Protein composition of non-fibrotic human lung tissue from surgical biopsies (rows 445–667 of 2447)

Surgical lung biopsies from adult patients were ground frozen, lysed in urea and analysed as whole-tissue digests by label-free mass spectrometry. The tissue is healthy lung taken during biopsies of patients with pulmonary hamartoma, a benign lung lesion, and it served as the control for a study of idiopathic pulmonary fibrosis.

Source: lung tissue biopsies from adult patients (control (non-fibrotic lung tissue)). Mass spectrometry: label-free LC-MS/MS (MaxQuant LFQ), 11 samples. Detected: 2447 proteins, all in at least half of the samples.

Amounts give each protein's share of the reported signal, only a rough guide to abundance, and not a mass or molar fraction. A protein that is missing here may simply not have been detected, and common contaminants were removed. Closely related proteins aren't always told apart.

445. RPS27A/UBA52/UBB/…	0.029%
446. AHCY	0.029%
447. HSPE1	0.029%
448. FABP4	0.029%
449. CRYZ	0.029%
450. RPL4	0.029%
451. TES	0.029%
452. PDLIM7	0.029%
453. RPS12	0.029%
454. ATP2A2	0.029%
455. TMED10	0.028%
456. RPL5	0.028%
457. SORBS1	0.028%
458. BPGM	0.028%
459. IMMT	0.028%
460. RPS14	0.028%
461. KTN1	0.028%
462. SCGB1A1	0.028%
463. CCT3	0.028%
464. HNRNPH1	0.028%
465. CSRP2	0.028%
466. HLA-DRA	0.028%
467. LMCD1	0.028%
468. RPL6	0.028%
469. PDLIM5	0.027%
470. HNRNPL	0.027%
471. RAB7A	0.027%
472. EML4	0.027%
473. RPS19	0.027%
474. LAMC2	0.027%
475. CYB5R3	0.027%
476. SERPINB6	0.027%
477. KANK2	0.027%
478. CLIC5	0.027%
479. CROCC	0.027%
480. RPS8	0.027%
481. TCP1	0.027%
482. PPP1CA	0.027%
483. ATP5PO	0.027%
484. AMBP	0.027%
485. PRDX3	0.027%
486. PSMA7	0.026%
487. CAPN1	0.026%
488. SEPTIN9	0.026%
489. APOE	0.026%
490. RPLP2	0.026%
491. ST13/ST13P5/ST13P4	0.026%
492. TPT1	0.026%
493. ICAM1	0.026%
494. CCT4	0.026%
495. ASAH1	0.026%
496. PSMA6	0.026%
497. ECHS1	0.026%
498. CTNND1	0.026%
499. GLOD4	0.026%
500. MPO	0.026%
501. RPL23A	0.026%
502. DDAH2	0.026%
503. NES	0.026%
504. HSPB6	0.025%
505. PARP1	0.025%
506. RPS20	0.025%
507. TPP1	0.025%
508. ESYT1	0.025%
509. DHX9	0.025%
510. IARS1	0.025%
511. MAOA	0.025%
512. TUBB2A	0.025%
513. RNPEP	0.025%
514. RPL13	0.025%
515. COL5A1	0.024%
516. ACAP1	0.024%, detected in 9 of 11
517. CA4	0.024%, detected in 10 of 11
518. FLNC	0.024%
519. MYO1B	0.024%
520. UQCRC1	0.024%
521. PCMT1	0.024%
522. UGP2	0.024%
523. NONO	0.024%
524. RPL7	0.024%
525. ARPC3	0.023%
526. SH3BGRL3	0.023%
527. HDGF	0.023%
528. CTNNB1	0.023%
529. RSU1	0.023%
530. GPX1	0.023%
531. ACAA2	0.023%
532. SCP2	0.023%
533. CCT6A	0.023%
534. OGDH	0.023%
535. SERPING1	0.023%
536. ACTR2	0.023%
537. PRKAR2A	0.023%
538. DCTN1	0.023%
539. RAB6A/RAB6B	0.022%
540. LIMCH1	0.022%
541. CTSG	0.022%
542. CNN3	0.022%
543. NUCB1	0.022%
544. RPS13	0.022%
545. CTSH	0.022%
546. PA2G4	0.022%
547. BST2	0.022%
548. TMOD3	0.022%
549. RPN2	0.022%
550. CAND1	0.021%
551. PTMA	0.021%, detected in 10 of 11
552. SND1	0.021%
553. SORBS3	0.021%
554. SH3BGRL	0.021%
555. HLA-DRB1	0.021%
556. AGR2	0.021%
557. AK2	0.021%
558. CAPZA2	0.021%
559. PFKL	0.021%
560. ALDOC	0.021%
561. EPRS1	0.021%
562. BAIAP2	0.021%, detected in 6 of 11
563. ARPC4	0.021%
564. DARS1	0.021%
565. TYMP	0.021%
566. UBE2N	0.02%
567. SUCLG1	0.02%
568. HK1	0.02%
569. COX5B	0.02%
570. PGLS	0.02%
571. ERP29	0.02%
572. NDRG1	0.02%
573. PABPC1/PABPC3	0.02%
574. ENO2	0.02%
575. RPLP0/RPLP0P6	0.02%
576. GATD3	0.02%
577. MFAP5	0.02%
578. AP2B1	0.02%
579. TINAGL1	0.02%
580. SSB	0.02%
581. C9	0.02%
582. PAWR	0.02%
583. SCEL	0.02%
584. GSTM3	0.02%
585. ACLY	0.02%
586. CD44	0.019%
587. PRKDC	0.019%
588. G6PD	0.019%
589. SFN	0.019%
590. COPG1	0.019%
591. APEX1	0.019%
592. FUS	0.019%
593. DYNLL1	0.019%
594. RAB5C	0.019%
595. ARRB1	0.019%
596. FLOT1	0.019%
597. IGHA2	0.019%
598. CLEC3B	0.019%
599. ACTR1A	0.019%
600. FBLN5	0.019%
601. ARL8B	0.019%
602. C4BPA	0.019%
603. RPL11	0.019%
604. NHERF2	0.019%
605. ATP6V1B2	0.019%
606. PSMA5	0.018%
607. DNPEP	0.018%
608. SERPINF2	0.018%
609. SNX2	0.018%
610. DCTN2	0.018%
611. HSD17B10	0.018%
612. KIF5B	0.018%
613. ATP6V1A	0.018%
614. ANXA7	0.018%
615. PCBP2	0.018%
616. FUBP1	0.018%
617. GRHPR	0.018%
618. RAB14	0.018%
619. TRIM28	0.018%
620. SET/SETSIP	0.018%
621. RBBP4	0.018%
622. NAPA	0.018%
623. EEA1	0.018%
624. RAB10	0.018%
625. RALA	0.018%
626. APOC3	0.018%
627. RPL8	0.018%
628. UBE2V1	0.018%
629. IGLL5/IGLC1	0.017%
630. PRKCSH	0.017%
631. MAPRE1	0.017%
632. PSMD2	0.017%
633. SNX3	0.017%
634. SNX6	0.017%
635. CS	0.017%
636. ITGB2	0.017%
637. DBNL	0.017%
638. SERPINF1	0.017%
639. SRI	0.017%
640. USP5	0.017%
641. DDX1	0.017%
642. HAGH	0.017%
643. FBLN2	0.017%
644. HNRNPUL2	0.017%
645. TUBA1C	0.017%
646. CAVIN3	0.017%
647. SRSF7	0.017%
648. RPS11	0.017%
649. ARHGAP1	0.017%
650. CORO1B	0.017%
651. SRSF1	0.016%
652. LRRFIP1	0.016%
653. UQCRC2	0.016%
654. EIF3C/EIF3CL	0.016%
655. ATIC	0.016%
656. ETFA	0.016%
657. RPL3	0.016%
658. ECH1	0.016%
659. ANP32A	0.016%
660. TBCA	0.016%
661. SLC25A5	0.016%
662. CLIC3	0.016%
663. EFHD2	0.016%
664. HABP2	0.016%, detected in 7 of 11
665. RPL22	0.016%
666. RPS6	0.016%
667. PTBP1	0.016%